== Negative-ion lipid species in the canine mammary tumour cell line CMT12 [1-166 of 332] ==

CMT12 is a canine mammary tumour cell line from a published veterinary cell line panel. Untreated cells were harvested and their lipids extracted with methyl-tert-butyl ether for untargeted reversed-phase LC-MS in negative ion mode, part of an effort to link cellular lipid composition to susceptibility to ferroptosis.

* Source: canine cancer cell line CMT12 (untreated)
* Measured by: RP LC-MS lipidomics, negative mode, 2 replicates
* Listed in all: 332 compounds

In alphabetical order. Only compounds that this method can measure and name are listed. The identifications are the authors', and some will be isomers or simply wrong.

* Arachidonic acid
* CL 16:0_16:0_16:1_18:1 (tentative)
* CL 16:0_16:0_18:1_18:1
* CL 16:0_16:0_18:1_20:4 (tentative)
* CL 16:0_16:1_16:1_18:1 (tentative)
* CL 16:0_16:1_16:1_22:6 (tentative)
* CL 16:0_16:1_18:1_18:1
* CL 16:0_16:1_18:1_20:4 (tentative)
* CL 16:0_18:0_18:1_18:1
* CL 16:0_18:1_18:1_18:1
* CL 16:0_18:1_18:1_20:4 (tentative)
* CL 16:1_16:1_16:1_18:1 (tentative)
* CL 16:1_16:1_18:1_18:1
* CL 16:1_16:1_18:1_18:2
* CL 16:1_16:1_18:1_18:4 (tentative)
* CL 16:1_16:1_18:1_20:4 (tentative)
* CL 16:1_16:1_18:1_22:4 (tentative)
* CL 16:1_18:1_18:1_18:1
* CL 16:1_18:1_18:1_18:2
* CL 16:1_18:1_18:2_18:2
* CL 16:1_18:1_18:2_20:4
* CL 18:0_18:1_18:1_18:1 (tentative)
* CL 18:1_18:1_18:1_18:1
* CL 18:1_18:1_18:1_18:2
* CL 18:1_18:1_18:1_20:4 (tentative)
* CL 18:1_18:1_18:2_18:2
* CL 18:1_18:1_18:2_20:4 (tentative)
* CL 18:1_18:2_18:2_18:2
* DHA
* Eicosatrienoic acid
* Eicosenoic acid
* EPA
* FA 16:1
* FA 18:1
* FA 18:2
* FA 20:2
* FA 22:4
* LPC 16:0
* LPC 16:1
* LPC 18:0
* LPC 18:1
* LPE 16:0
* LPE 16:1
* LPE 18:0
* LPE 18:1
* LPE 20:2
* LPE 20:4
* LPE 22:4
* LPE 22:5
* LPE O-18:1
* LPE P-16:0
* LPE P-20:0
* LPG 16:0
* LPG 18:1
* LPG 22:6
* LPI 18:0
* LPI 18:1
* LPI 20:3
* LPI 20:4
* LPS 18:1
* Palmitic acid
* PC 14:0_14:0
* PC 14:0_16:0
* PC 14:0_16:1
* PC 14:1_16:1
* PC 14:1_20:4
* PC 15:0_16:0
* PC 15:0_16:1
* PC 15:1_16:1
* PC 15:1_18:2
* PC 16:0_16:0
* PC 16:0_16:1
* PC 16:0_17:1
* PC 16:0_18:0
* PC 16:0_18:1
* PC 16:0_18:3
* PC 16:0_20:0
* PC 16:0_20:3
* PC 16:0_20:4
* PC 16:0_20:5
* PC 16:0_22:1
* PC 16:0_22:6
* PC 16:0_24:0
* PC 16:0_24:1
* PC 16:0_26:0
* PC 16:1_16:1
* PC 16:1_17:1
* PC 16:1_18:1
* PC 16:1_18:2
* PC 16:1_18:3
* PC 16:1_20:4
* PC 16:1_20:5
* PC 16:1_22:6
* PC 17:0_18:0
* PC 17:1_18:1
* PC 17:1_20:2
* PC 17:1_20:4
* PC 18:0_18:1
* PC 18:0_18:3
* PC 18:0_18:4
* PC 18:0_20:4
* PC 18:0_20:5
* PC 18:0_22:3
* PC 18:0_22:4
* PC 18:0_22:5
* PC 18:0_22:6
* PC 18:0_24:4
* PC 18:1_18:1
* PC 18:1_18:2
* PC 18:1_19:0
* PC 18:1_19:1
* PC 18:1_20:1
* PC 18:1_20:2
* PC 18:1_20:4
* PC 18:1_20:5
* PC 18:1_22:1
* PC 18:1_22:2
* PC 18:1_22:4
* PC 18:1_22:5
* PC 18:1_22:6
* PC 18:1_24:0
* PC 18:1_24:1
* PC 18:1_24:2
* PC 19:0_20:2
* PC 20:1_20:3
* PC 20:3_20:4
* PC 20:4_20:4
* PC 20:4_22:5
* PC 20:4_22:6
* PC O-16:0/14:0
* PC O-16:0/16:0
* PC O-16:0/16:1
* PC O-16:0/20:4
* PC O-16:0/22:1
* PC O-16:1/18:1
* PC O-18:0/16:0
* PC O-18:0/18:1
* PC O-18:0/20:4
* PC O-18:0/22:1
* PC O-18:0/22:4
* PC O-18:1/16:0
* PC O-18:1/16:1
* PC O-18:1/20:4
* PC O-20:0/16:0
* PC P-16:0/16:0
* PC P-16:0/20:4
* PC P-16:1/18:1
* PC P-16:1/20:4
* PC P-16:1/22:4
* PC P-18:1/20:4
* PE 14:0_16:0
* PE 14:0_16:1
* PE 14:0_20:4
* PE 16:0/16:0
* PE 16:0_16:1
* PE 16:0_17:1
* PE 16:0_18:0
* PE 16:0_18:1
* PE 16:0_18:3
* PE 16:0_20:3
* PE 16:0_20:4
* PE 16:0_20:5
* PE 16:0_22:6
* PE 16:1_16:1
* PE 16:1_17:1
* PE 16:1_18:1

The detected set is broad, with cardiolipins of varied acyl composition, diacyl and ether-linked PE and PC, PI species including 18:0 and 18:1 pairings with polyunsaturated chains, and free fatty acids from palmitic to DHA. Cardiolipin species marked tentative are less certain assignments.